mdh, Malate dehydrogenase, Vibrio parahaemolyticus

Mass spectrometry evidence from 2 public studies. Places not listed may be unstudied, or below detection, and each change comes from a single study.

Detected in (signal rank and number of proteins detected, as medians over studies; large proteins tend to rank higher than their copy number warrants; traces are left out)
cultured cells: #100 of 2200 (1 study)
biofilm: #500 of 1600 (1 study)

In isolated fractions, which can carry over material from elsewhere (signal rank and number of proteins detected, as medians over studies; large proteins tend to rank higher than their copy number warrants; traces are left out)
cultured cells, culture medium: #20 of 790 (1 study)